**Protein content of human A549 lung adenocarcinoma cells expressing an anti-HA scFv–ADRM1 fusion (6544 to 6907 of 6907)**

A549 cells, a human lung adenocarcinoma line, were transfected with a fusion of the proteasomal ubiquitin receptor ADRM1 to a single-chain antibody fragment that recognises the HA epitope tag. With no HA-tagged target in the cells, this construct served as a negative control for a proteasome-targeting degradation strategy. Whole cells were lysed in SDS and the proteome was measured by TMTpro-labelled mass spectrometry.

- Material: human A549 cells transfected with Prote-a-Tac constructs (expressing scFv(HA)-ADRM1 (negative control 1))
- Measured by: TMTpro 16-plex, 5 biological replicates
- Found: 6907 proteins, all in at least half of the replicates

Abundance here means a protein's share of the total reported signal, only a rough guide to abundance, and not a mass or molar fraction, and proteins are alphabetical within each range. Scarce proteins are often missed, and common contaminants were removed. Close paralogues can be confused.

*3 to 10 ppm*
Ankyrin repeat and BTB/POZ domain-containing protein 2 (ABTB2) [Q8N961]; Lysophosphatidic acid phosphatase type 6 (ACP6) [Q9NPH0]; N-acyl-aromatic-L-amino acid amidohydrolase (carboxylate-forming) (ACY3) [Q96HD9]; Adenylate cyclase type 7 (ADCY7) [P51828]; AF4/FMR2 family member 1 (AFF1) [P51825]; Retinal dehydrogenase 2 (ALDH1A2) [O94788]; DNA oxidative demethylase ALKBH2 (ALKBH2) [Q6NS38]; Alpha-ketoglutarate-dependent dioxygenase alkB homolog 3 (ALKBH3) [Q96Q83]; Activating molecule in BECN1-regulated autophagy protein 1 (AMBRA1) [Q9C0C7]; Ankyrin repeat domain-containing protein 13D (ANKRD13D) [Q6ZTN6]; Ankyrin repeat and SAM domain-containing protein 6 (ANKS6) [Q68DC2]; Apolipoprotein L1 (APOL1) [O14791]; Arginase-1 (ARG1) [P05089].
Arginase-2, mitochondrial (ARG2) [P78540]; Rho guanine nucleotide exchange factor 3 (ARHGEF3) [Q9NR81]; AT-rich interactive domain-containing protein 4A (ARID4A) [P29374]; Arylsulfatase D (ARSD) [P51689]; Histone chaperone ASF1B (ASF1B) [Q9NVP2]; Argininosuccinate synthase (ASS1) [P00966]; Cyclic AMP-dependent transcription factor ATF-2 (ATF2) [P15336]; Probable phospholipid-transporting ATPase IIB (ATP9B) [O43861]; Ataxin-7-like protein 1 (ATXN7L1) [Q9ULK2]; Axin-1 (AXIN1) [O15169]; Zinc-alpha-2-glycoprotein (AZGP1) [P25311]; Transcription regulator protein BACH1 (BACH1) [O14867]; BBSome complex member BBS1 (BBS1) [Q8NFJ9].
Bcl-2-like protein 12 (BCL2L12) [Q9HB09]; BCL-6 corepressor (BCOR) [Q6W2J9]; BEN domain-containing protein 3 (BEND3) [Q5T5X7]; Biogenesis of lysosome-related organelles complex 1 subunit 5 (BLOC1S5) [Q8TDH9]; BCL2/adenovirus E1B 19 kDa protein-interacting protein 3 (BNIP3) [Q12983]; Bisphosphoglycerate mutase (BPGM) [P07738]; Bromodomain-containing protein 9 (BRD9) [Q9H8M2]; Protein C10 (C12orf57) [Q99622]; Uncharacterized protein C15orf39 (C15orf39) [Q6ZRI6]; UPF0688 protein C1orf174 (C1orf174) [Q8IYL3]; C2 domain-containing protein 3 (C2CD3) [Q4AC94]; Voltage-dependent calcium channel gamma-6 subunit (CACNG6) [Q9BXT2]; Calpain-15 (CAPN15) [O75808].
Chromobox protein homolog 2 (CBX2) [Q14781]; Coiled-coil domain-containing protein 174 (CCDC174) [Q6PII3]; Coiled-coil domain-containing protein 82 (CCDC82) [Q8N4S0]; Coiled-coil domain-containing protein 92 (CCDC92) [Q53HC0]; Cyclin-L1 (CCNL1) [Q9UK58]; Cdc42 effector protein 1 (CDC42EP1) [Q00587]; CDAN1-interacting nuclease 1 (CDIN1) [Q9Y2V0]; Cyclin-dependent kinase inhibitor 2A (CDKN2A) [P42771]; Cell adhesion molecule CEACAM6 (CEACAM6) [P40199]; Cadherin EGF LAG seven-pass G-type receptor 2 (CELSR2) [Q9HCU4]; Centrosomal protein of 128 kDa (CEP128) [Q6ZU80]; Centrosomal protein of 152 kDa (CEP152) [O94986]; Centrosomal protein of 57 kDa (CEP57) [Q86XR8].
Carbohydrate sulfotransferase 14 (CHST14) [Q8NCH0]; Calcium and integrin-binding protein 1 (CIB1) [Q99828]; Claspin (CLSPN) [Q9HAW4]; Metal transporter CNNM2 (CNNM2) [Q9H8M5]; Consortin (CNST) [Q6PJW8]; Centlein (CNTLN) [Q9NXG0]; Contactin-associated protein 1 (CNTNAP1) [P78357]; Cytochrome c oxidase assembly protein COX19 (COX19) [Q49B96]; Probable serine carboxypeptidase CPVL (CPVL) [Q9H3G5]; CREB/ATF bZIP transcription factor (CREBZF) [Q9NS37]; Protein disulfide isomerase CRELD2 (CRELD2) [Q6UXH1]; Rootletin (CROCC) [Q5TZA2]; Beta/gamma crystallin domain-containing protein 2 (CRYBG2) [Q8N1P7].
CUE domain-containing protein 2 (CUEDC2) [Q9H467]; Cytohesin-2 (CYTH2) [Q99418]; DENN domain-containing protein 4B (DENND4B) [O75064]; DNA fragmentation factor subunit beta (DFFB) [O76075]; Dickkopf-related protein 1 (DKK1) [O94907]; DnaJ homolog subfamily B member 2 (DNAJB2) [P25686]; Deoxyribonuclease-1-like 1 (DNASE1L1) [P49184]; Dynamin-3 (DNM3) [Q9UQ16]; Protein DOP1A (DOP1A) [Q5JWR5]; UDP-N-acetylglucosamine--dolichyl-phosphate N-acetylglucosaminephosphotransferase (DPAGT1) [Q9H3H5]; Dystrobrevin beta (DTNB) [O60941]; Segment polarity protein dishevelled homolog DVL-1 (DVL1) [O14640]; Dymeclin (DYM) [Q7RTS9].
Dynein light chain Tctex-type protein 2B (DYNLT2B) [Q8WW35]; EEF1A lysine methyltransferase 2 (EEF1AKMT2) [Q5JPI9]; (Bos taurus) similar to alpha-2-macroglobulin isoform 1 (ENSEMBL:ENSBTAP00000024146); Band 4.1-like protein 3 (EPB41L3) [Q9Y2J2]; Epiplakin (EPPK1) [P58107]; Receptor tyrosine-protein kinase erbB-3 (ERBB3) [P21860]; DNA excision repair protein ERCC-5 (ERCC5) [P28715]; Exostosin-like 3 (EXTL3) [O43909]; Fanconi anemia core complex-associated protein 100 (FAAP100) [Q0VG06]; Protein FAM8A1 (FAM8A1) [Q9UBU6]; Fibrillin-2 (FBN2) [P35556]; F-box only protein 5 (FBXO5) [Q9UKT4]; F-box only protein 6 (FBXO6) [Q9NRD1].
F-BAR and double SH3 domains protein 1 (FCHSD1) [Q86WN1]; Ferredoxin-2, mitochondrial (FDX2) [Q6P4F2]; FHF complex subunit HOOK-interacting protein 1B (FHIP1B) [Q8N612]; FIGNL1-interacting regulator of recombination and mitosis (FIRRM) [Q9NSG2]; FLYWCH-type zinc finger-containing protein 1 (FLYWCH1) [Q4VC44]; Forkhead box protein O3 (FOXO3) [O43524]; Forkhead box protein P4 (FOXP4) [Q8IVH2]; GRB2-associated-binding protein 1 (GAB1) [Q13480]; Beta-1,3-galactosyl-O-glycosyl-glycoprotein beta-1,6-N-acetylglucosaminyltransferase 3 (GCNT3) [O95395]; Zinc finger protein GLIS3 (GLIS3) [Q8NEA6]; G protein-coupled receptor kinase 6 (GRK6) [P43250]; Histone deacetylase 8 (HDAC8) [Q9BY41]; Homeobox-containing protein 1 (HMBOX1) [Q6NT76].
Protein Hook homolog 2 (HOOK2) [Q96ED9]; Intermediate filament family orphan 2 (IFFO2) [Q5TF58]; Interferon-related developmental regulator 1 (IFRD1) [O00458]; Intraflagellar transport protein 46 homolog (IFT46) [Q9NQC8]; Intraflagellar transport protein 57 homolog (IFT57) [Q9NWB7]; Insulin-like growth factor-binding protein 1 (IGFBP1) [P08833]; Immunoglobulin superfamily member 8 (IGSF8) [Q969P0]; Chromatin-remodeling ATPase INO80 (INO80) [Q9ULG1]; Type II inositol 1,4,5-trisphosphate 5-phosphatase (INPP5B) [P32019]; Integral membrane protein 2C (ITM2C) [Q9NQX7]; E3 ubiquitin-protein ligase Jade-2 (JADE2) [Q9NQC1]; 2-oxoglutarate and iron-dependent oxygenase JMJD4 (JMJD4) [Q9H9V9]; Junction-mediating and -regulatory protein (JMY) [Q8N9B5].
Kazrin (KAZN) [Q674X7]; Lysine-specific demethylase 5A (KDM5A) [P29375]; Uncharacterized protein KIAA0930 (KIAA0930) [Q6ICG6]; Kelch-like protein 26 (KLHL26) [Q53HC5]; GTPase KRas (KRAS) [P01116]; Xylosyl- and glucuronyltransferase LARGE1 (LARGE1) [O95461]; Protein LBH (LBH) [Q53QV2]; Protein lin-28 homolog B (LIN28B) [Q6ZN17]; Protein LRATD2 (LRATD2) [Q96KN1]; Lipolysis-stimulated lipoprotein receptor (LSR) [Q86X29]; LYR motif-containing protein 1 (LYRM1) [O43325]; Leucine-zipper-like transcriptional regulator 1 (LZTR1) [Q8N653]; Glycoprotein endo-alpha-1,2-mannosidase (MANEA) [Q5SRI9].
Glycoprotein endo-alpha-1,2-mannosidase-like protein (MANEAL) [Q5VSG8]; E3 ubiquitin-protein ligase MARCHF7 (MARCHF7) [Q9H992]; Malignant fibrous histiocytoma-amplified sequence 1 (MFHAS1) [Q9Y4C4]; MICAL-like protein 2 (MICALL2) [Q8IY33]; Mitoguardin 2 (MIGA2) [Q7L4E1]; Protein Mis18-alpha (MIS18A) [Q9NYP9]; Tectonic-like complex member MKS1 (MKS1) [Q9NXB0]; Protein AF-10 (MLLT10) [P55197]; Protein AF1q (MLLT11) [Q13015]; Mitochondrial pyruvate carrier 2 (MPC2) [O95563]; MRN complex-interacting protein (MRNIP) [Q6NTE8]; Phosphatidylinositol-3,5-bisphosphate 3-phosphatase MTMR2 (MTMR2) [Q13614]; Protein MTSS 2 (MTSS2) [Q765P7].
Myelin regulatory factor (MYRF) [Q9Y2G1]; ATP-dependent (S)-NAD(P)H-hydrate dehydratase (NAXD) [Q8IW45]; Acyl carrier protein, mitochondrial (NDUFAB1) [O14561]; Nebulette (NEBL) [O76041]; NF-kappa-B inhibitor epsilon (NFKBIE) [O00221]; Nidogen-1 (NID1) [P14543]; GATOR1 complex protein NPRL3 (NPRL3) [Q12980]; Pro-neuregulin-1, membrane-bound isoform (NRG1) [Q02297]; Neurotensin/neuromedin N (NTS) [P30990]; Mitochondrial coenzyme A diphosphatase NUDT8 (NUDT8) [Q8WV74]; NXPE family member 3 (NXPE3) [Q969Y0]; Oxidative stress-induced growth inhibitor 1 (OSGIN1) [Q9UJX0]; Esterase OVCA2 (OVCA2) [Q8WZ82].
Immunoglobulin gamma-1 heavy chain (P0DOX5); Pannexin-1 (PANX1) [Q96RD7]; Protein mono-ADP-ribosyltransferase PARP16 (PARP16) [Q8N5Y8]; Polycomb group RING finger protein 1 (PCGF1) [Q9BSM1]; All trans-polyprenyl-diphosphate synthase PDSS1 (PDSS1) [Q5T2R2]; Peroxisome assembly protein 26 (PEX26) [Q7Z412]; CDP-diacylglycerol--glycerol-3-phosphate 3-phosphatidyltransferase, mitochondrial (PGS1) [Q32NB8]; Piezo-type mechanosensitive ion channel component 1 (PIEZO1) [Q92508]; GPI alpha-1,2-mannosyltransferase 3 (PIGB) [Q92521]; Phosphatidylinositol 4,5-bisphosphate 3-kinase catalytic subunit beta isoform (PIK3CB) [P42338]; Phosphatidylinositol 3-kinase regulatory subunit beta (PIK3R2) [O00459]; Inactive phospholipase C-like protein 2 (PLCL2) [Q9UPR0]; Pleckstrin homology domain-containing family A member 2 (PLEKHA2) [Q9HB19].
Plexin-B1 (PLXNB1) [O43157]; Polyamine-modulated factor 1 (PMF1) [Q6P1K2]; Paraneoplastic antigen-like protein 8A (PNMA8A) [Q86V59]; POC1 centriolar protein homolog A (POC1A) [Q8NBT0]; Inositol hexakisphosphate and diphosphoinositol-pentakisphosphate kinase 1 (PPIP5K1) [Q6PFW1]; DNA-directed primase/polymerase protein (PRIMPOL) [Q96LW4]; 5'-AMP-activated protein kinase catalytic subunit alpha-2 (PRKAA2) [P54646]; Proline-rich protein 3 (PRR3) [P79522]; Protein prenyltransferase alpha subunit repeat-containing protein 1 (PTAR1) [Q7Z6K3]; Receptor-type tyrosine-protein phosphatase kappa (PTPRK) [Q15262]; Rab11 family-interacting protein 2 (RAB11FIP2) [Q7L804]; Ras-related protein Rab-15 (RAB15) [P59190]; Prenylated Rab acceptor protein 1 (RABAC1) [Q9UI14].
Putative ribosome-binding factor A, mitochondrial (RBFA) [Q8N0V3]; Probable RNA-binding protein 18 (RBM18) [Q96H35]; RNA-binding protein 38 (RBM38) [Q9H0Z9]; Calcipressin-1 (RCAN1) [P53805]; Reticulophagy regulator 2 (RETREG2) [Q8NC44]; RANBP2-like and GRIP domain-containing protein 5/6 (RGPD5) [Q99666]; Regulator of G-protein signaling 20 (RGS20) [O76081]; Serine/threonine-protein kinase RIO3 (RIOK3) [O14730]; Zinc finger protein Rlf (RLF) [Q13129]; E3 ubiquitin-protein ligase RNF135 (RNF135) [Q8IUD6]; X-linked retinitis pigmentosa GTPase regulator (RPGR) [Q92834]; RNA pseudouridylate synthase domain-containing protein 1 (RPUSD1) [Q9UJJ7]; AP-4 complex accessory subunit RUSC1 (RUSC1) [Q9BVN2].
Protein S100-A8 (S100A8) [P05109]; Thialysine N-epsilon-acetyltransferase (SAT2) [Q96F10]; Sterol regulatory element-binding protein cleavage-activating protein (SCAP) [Q12770]; O-phosphoseryl-tRNA(Sec) selenium transferase (SEPSECS) [Q9HD40]; Phosphatidylcholine:ceramide cholinephosphotransferase 1 (SGMS1) [Q86VZ5]; SH2B adapter protein 1 (SH2B1) [Q9NRF2]; SH3 and PX domain-containing protein 2A (SH3PXD2A) [Q5TCZ1]; SH2 domain-containing adapter protein B (SHB) [Q15464]; Brain mitochondrial carrier protein 1 (SLC25A14) [O95258]; Mitochondrial 2-oxodicarboxylate carrier (SLC25A21) [Q9BQT8]; Solute carrier family 25 member 32 (SLC25A32) [Q9H2D1]; Long-chain fatty acid transport protein 1 (SLC27A1) [Q6PCB7]; UDP-sugar transporter protein SLC35A5 (SLC35A5) [Q9BS91].
Sodium-coupled neutral amino acid transporter 7 (SLC38A7) [Q9NVC3]; Solute carrier family 41 member 3 (SLC41A3) [Q96GZ6]; Proton-associated sugar transporter A (SLC45A1) [Q9Y2W3]; Guanine nucleotide exchange protein SMCR8 (SMCR8) [Q8TEV9]; Small integral membrane protein 19 (SMIM19) [Q96E16]; Acid sphingomyelinase-like phosphodiesterase 3b (SMPDL3B) [Q92485]; U11/U12 small nuclear ribonucleoprotein 48 kDa protein (SNRNP48) [Q6IEG0]; Sorting nexin-13 (SNX13) [Q9Y5W8]; Sorting nexin-14 (SNX14) [Q9Y5W7]; Sorting nexin-16 (SNX16) [P57768]; Sorting nexin-24 (SNX24) [Q9Y343]; Osteopontin (SPP1) [P10451]; Protein sprouty homolog 4 (SPRY4) [Q9C004].
AMSH-like protease (STAMBPL1) [Q96FJ0]; Starch-binding domain-containing protein 1 (STBD1) [O95210]; Receptor for retinol uptake STRA6 (STRA6) [Q9BX79]; Transcription factor SPT20 homolog (SUPT20H) [Q8NEM7]; Surfeit locus protein 1 (SURF1) [Q15526]; Synaptogyrin-1 (SYNGR1) [O43759]; Synaptotagmin-like protein 2 (SYTL2) [Q9HCH5]; Transcriptional adapter 3 (TADA3) [O75528]; Transcription initiation factor TFIID subunit 8 (TAF8) [Q7Z7C8]; Transcription factor 12 (TCF12) [Q99081]; Transcription factor Dp-1 (TFDP1) [Q14186]; Treslin (TICRR) [Q7Z2Z1]; Transmembrane protein 104 (TMEM104) [Q8NE00].
Meckelin (TMEM67) [Q5HYA8]; TRAF2 and NCK-interacting protein kinase (TNIK) [Q9UKE5]; Trophoblast glycoprotein (TPBG) [Q13641]; Taperin (TPRN) [Q4KMQ1]; TNF receptor-associated factor 6 (TRAF6) [Q9Y4K3]; Trafficking protein particle complex subunit 10 (TRAPPC10) [P48553]; Trafficking protein particle complex subunit 2B (TRAPPC2B) [P0DI82]; Tsukushi (TSKU) [Q8WUA8]; Testis-specific Y-encoded-like protein 5 (TSPYL5) [Q86VY4]; E3 ubiquitin-protein ligase TTC3 (TTC3) [P53804]; Tetratricopeptide repeat protein 7B (TTC7B) [Q86TV6]; Alpha-tocopherol transfer protein-like (TTPAL) [Q9BTX7]; Tubby protein homolog (TUB) [P50607].
Speckle targeted PIP5K1A-regulated poly(A) polymerase (TUT1) [Q9H6E5]; Ubiquitin-conjugating enzyme E2 B (UBE2B) [P63146]; Protein unc-13 homolog B (UNC13B) [O14795]; UDP-glucuronic acid decarboxylase 1 (UXS1) [Q8NBZ7]; Vacuolar ATPase assembly integral membrane protein VMA21 (VMA21) [Q3ZAQ7]; Vacuolar protein sorting-associated protein 37B (VPS37B) [Q9H9H4]; Vacuolar protein sorting-associated protein 54 (VPS54) [Q9P1Q0]; GATOR2 complex protein WDR24 (WDR24) [Q96S15]; WD repeat-containing protein 25 (WDR25) [Q64LD2]; Protein YIF1B (YIF1B) [Q5BJH7]; Zinc finger and BTB domain-containing protein 38 (ZBTB38) [Q8NAP3]; Palmitoyltransferase ZDHHC6 (ZDHHC6) [Q9H6R6]; Zinc finger E-box-binding homeobox 1 (ZEB1) [P37275].
Zinc finger protein 277 (ZNF277) [Q9NRM2]; Zinc finger protein 316 (ZNF316) [A6NFI3]; Zinc finger protein 330 (ZNF330) [Q9Y3S2]; Zinc finger protein 407 (ZNF407) [Q9C0G0]; Zinc finger protein 414 (ZNF414) [Q96IQ9]; Zinc finger protein 444 (ZNF444) [Q8N0Y2]; Zinc finger protein 45 (ZNF45) [Q02386]; Zinc finger protein 593 (ZNF593) [O00488].

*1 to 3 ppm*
Disintegrin and metalloproteinase domain-containing protein 15 (ADAM15) [Q13444]; Adenylate cyclase type 3 (ADCY3) [O60266]; N-acetylglucosamine-6-phosphate deacetylase (AMDHD2) [Q9Y303]; DNA-(apurinic or apyrimidinic site) endonuclease 2 (APEX2) [Q9UBZ4]; Amyloid protein-binding protein 2 (APPBP2) [Q92624]; Brefeldin A-inhibited guanine nucleotide-exchange protein 3 (ARFGEF3) [Q5TH69]; Rho GTPase-activating protein 10 (ARHGAP10) [A1A4S6]; Arrestin domain-containing protein 1 (ARRDC1) [Q8N5I2]; Asparagine synthetase domain-containing protein 1 (ASNSD1) [Q9NWL6]; Phospholipid-transporting ATPase IF (ATP11B) [Q9Y2G3]; Beta-1,3-galactosyltransferase 6 (B3GALT6) [Q96L58]; BSD domain-containing protein 1 (BSDC1) [Q9NW68]; Calcineurin-binding protein cabin-1 (CABIN1) [Q9Y6J0]; Cell division cycle-associated protein 7 (CDCA7) [Q9BWT1]; Centromere protein M (CENPM) [Q9NSP4]; Centrosomal protein of 68 kDa (CEP68) [Q76N32]; Centrobin (CNTROB) [Q8N137]; CREB-regulated transcription coactivator 2 (CRTC2) [Q53ET0]; Centrosome and spindle pole-associated protein 1 (CSPP1) [Q1MSJ5].
Alpha-catulin (CTNNAL1) [Q9UBT7]; Ubiquitin carboxyl-terminal hydrolase CYLD (CYLD) [Q9NQC7]; Dachshund homolog 1 (DACH1) [Q9UI36]; DDB1- and CUL4-associated factor 15 (DCAF15) [Q66K64]; DDB1- and CUL4-associated factor 5 (DCAF5) [Q96JK2]; Divergent protein kinase domain 1A (DIPK1A) [Q5T7M9]; DNA (cytosine-5)-methyltransferase 3A (DNMT3A) [Q9Y6K1]; Endosome-associated-trafficking regulator 1 (ENTR1) [Q96C92]; FAST kinase domain-containing protein 3, mitochondrial (FASTKD3) [Q14CZ7]; FGFR1 oncogene partner 2 (FGFR1OP2) [Q9NVK5]; Filamin-A-interacting protein 1 (FILIP1) [Q7Z7B0]; GEM-interacting protein (GMIP) [Q9P107]; G-protein coupled receptor-associated sorting protein 2 (GPRASP2) [Q96D09]; Protein Hikeshi (HIKESHI) [Q53FT3]; Protein ILRUN (ILRUN) [Q9H6K1]; Inositol polyphosphate multikinase (IPMK) [Q8NFU5]; Junctional cadherin 5-associated protein (JCAD) [Q9P266]; LIM domain-binding protein 1 (LDB1) [Q86U70]; Lysophosphatidylcholine acyltransferase 2 (LPCAT2) [Q7L5N7].
Leucine-rich repeat-containing protein 58 (LRRC58) [Q96CX6]; Microtubule-associated protein 2 (MAP2) [P11137]; Microtubule-associated serine/threonine-protein kinase 3 (MAST3) [O60307]; Histidine protein methyltransferase 1 homolog (METTL18) [O95568]; Protein N-lysine methyltransferase METTL21A (METTL21A) [Q8WXB1]; Mitochondrial ribosome-associated GTPase 2 (MTG2) [Q9H4K7]; Neuron navigator 2 (NAV2) [Q8IVL1]; Ninein (NIN) [Q8N4C6]; Nephrocystin-3 (NPHP3) [Q7Z494]; NUAK family SNF1-like kinase 2 (NUAK2) [Q9H093]; Protein OSCP1 (OSCP1) [Q8WVF1]; ATPase PAAT (PAAT) [Q9H8K7]; POZ-, AT hook-, and zinc finger-containing protein 1 (PATZ1) [Q9HBE1]; Pleckstrin homology-like domain family B member 3 (PHLDB3) [Q6NSJ2]; Serine/threonine-protein phosphatase 6 regulatory subunit 2 (PPP6R2) [O75170]; Hydroxyproline dehydrogenase (PRODH2) [Q9UF12]; Phosphoribosyltransferase domain-containing protein 1 (PRTFDC1) [Q9NRG1]; Ras GTPase-activating protein 2 (RASA2) [Q15283]; Required for excision 1-B domain-containing protein (REX1BD) [Q96EN9].
Ribitol-5-phosphate xylosyltransferase 1 (RXYLT1) [Q9Y2B1]; Protein-associating with the carboxyl-terminal domain of ezrin (SCYL3) [Q8IZE3]; SEC14-like protein 1 (SEC14L1) [Q92503]; Histone-lysine N-methyltransferase SETD1B (SETD1B) [Q9UPS6]; Sodium/hydrogen exchanger 1 (SLC9A1) [P19634]; snRNA-activating protein complex subunit 4 (SNAPC4) [Q5SXM2]; StAR-related lipid transfer protein 13 (STARD13) [Q9Y3M8]; Striatin-interacting protein 2 (STRIP2) [Q9ULQ0]; SUN domain-containing ossification factor (SUCO) [Q9UBS9]; Transcriptional adapter 1 (TADA1) [Q96BN2]; Transcriptional adapter 2-beta (TADA2B) [Q86TJ2]; TATA box-binding protein-associated factor RNA polymerase I subunit C (TAF1C) [Q15572]; Transmembrane anterior posterior transformation protein 1 homolog (TAPT1) [Q6NXT6]; Mitochondrial import inner membrane translocase subunit Tim10 B (TIMM10B) [Q9Y5J6]; Transmembrane protein 134 (TMEM134) [Q9H6X4]; Transmembrane protein 143 (TMEM143) [Q96AN5]; Transmembrane protein 94 (TMEM94) [Q12767]; Tripartite motif-containing protein 67 (TRIM67) [Q6ZTA4]; tRNA:m(4)X modification enzyme TRM13 homolog (TRMT13) [Q9NUP7].
Zinc finger transcription factor Trps1 (TRPS1) [Q9UHF7]; Tubulin monoglutamylase TTLL4 (TTLL4) [Q14679]; Serine/threonine-protein kinase ULK1 (ULK1) [O75385]; DNA repair protein complementing XP-A cells (XPA) [P23025]; Threonylcarbamoyl-AMP synthase (YRDC) [Q86U90]; Zinc finger and BTB domain-containing protein 10 (ZBTB10) [Q96DT7]; Zinc finger and BTB domain-containing protein 21 (ZBTB21) [Q9ULJ3]; Zinc finger protein 64 (ZFP64) [Q9NTW7]; Zinc fingers and homeoboxes protein 2 (ZHX2) [Q9Y6X8]; Zinc finger protein 292 (ZNF292) [O60281]; Zinc finger protein 623 (ZNF623) [O75123]; Zinc finger protein 691 (ZNF691) [Q5VV52]; Zinc finger and SCAN domain-containing protein 21 (ZSCAN21) [Q9Y5A6].

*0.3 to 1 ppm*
Glutamate dehydrogenase 2, mitochondrial (GLUD2) [P49448]; KICSTOR complex protein ITFG2 (ITFG2) [Q969R8]; MAP kinase-activated protein kinase 3 (MAPKAPK3) [Q16644]; Mediator of RNA polymerase II transcription subunit 10 (MED10) [Q9BTT4]; Ras-related protein M-Ras (MRAS) [O14807]; Serine/threonine-protein kinase 17A (STK17A) [Q9UEE5]; Transcription factor E2-alpha (TCF3) [P15923].